## Proximity biotinylation partners of cytosolic insulin-degrading enzyme in human HEK293 cells

Insulin-degrading enzyme (IDE) is a zinc metalloprotease best known for cleaving insulin and other small peptides, but it may have wider roles in protein homeostasis. The cytosolic form of human IDE, made by starting translation at its second initiation codon, was fused to the promiscuous biotin ligase TurboID and expressed in HEK293 cells by lentiviral transduction. After a short pulse of biotin, proteins labelled near the fusion were captured on streptavidin beads. The comparison was against cells expressing TurboID fused to a mitochondrial targeting sequence and ovalbumin.

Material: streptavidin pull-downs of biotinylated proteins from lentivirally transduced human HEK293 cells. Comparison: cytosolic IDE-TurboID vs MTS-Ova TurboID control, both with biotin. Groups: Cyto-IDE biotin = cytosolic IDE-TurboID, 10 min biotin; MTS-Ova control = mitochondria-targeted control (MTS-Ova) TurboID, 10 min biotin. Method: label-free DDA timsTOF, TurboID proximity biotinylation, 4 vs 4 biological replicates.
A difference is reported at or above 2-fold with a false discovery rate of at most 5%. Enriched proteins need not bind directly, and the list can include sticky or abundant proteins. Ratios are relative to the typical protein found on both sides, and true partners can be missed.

Of 2612 proteins tested, 9 were enriched.

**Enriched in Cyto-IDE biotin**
Insulin-degrading enzyme (IDE): 3900-fold, 4/4 agree; CCR4-NOT transcription complex subunit 2 (CNOT2): 87-fold, 4/4 agree; Ubiquitin carboxyl-terminal hydrolase isozyme L1 (UCHL1): 74-fold, 4/4 agree; CCR4-NOT transcription complex subunit 8 (CNOT8): 44-fold, 4/4 agree; RNA polymerase II-associated factor 1 homolog (PAF1): 34-fold, 4/4 agree; ADP/ATP translocase 2 (SLC25A5): 23-fold, 4/4 agree; Centrosomal protein of 97 kDa (CEP97): 8.7-fold, 4/4 agree; Centriolar coiled-coil protein of 110 kDa (CCP110): 6-fold, 4/4 agree.

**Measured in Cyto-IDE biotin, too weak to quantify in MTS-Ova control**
Elongation factor 1-beta (EEF1B2): 4/4 replicates.

Two subunits of the CCR4-NOT mRNA deadenylase complex, the scaffold-associated CNOT2 and the deadenylase CNOT8, are among the strongest enriched proteins, together with the transcription elongation factor PAF1. CEP97 and CCP110, which form a centriolar complex, also appear. Because the control ligase sits in mitochondria rather than the cytosol, some enrichment may reflect compartment rather than specific proximity to IDE.